**Pseudomonas aeruginosa fusA1 Elongation factor G**

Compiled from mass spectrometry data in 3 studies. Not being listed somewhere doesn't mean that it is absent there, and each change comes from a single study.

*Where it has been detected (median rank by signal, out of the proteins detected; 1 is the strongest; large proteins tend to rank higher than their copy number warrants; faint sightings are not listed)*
  pellicle biofilm	no. 16 of 1800 (1 study)

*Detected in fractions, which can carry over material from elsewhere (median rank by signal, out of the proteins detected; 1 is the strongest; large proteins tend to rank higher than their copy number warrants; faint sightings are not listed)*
  cultured cells, polyphosphate granule-enriched pellet	no. 19 of 720 (1 study)

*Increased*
  Pseudomonas aeruginosa UCBPP-PA14 cells in MOPS minimal medium; nutrient-replete growth vs 48 h nitrogen starvation: 3.1× (n=4)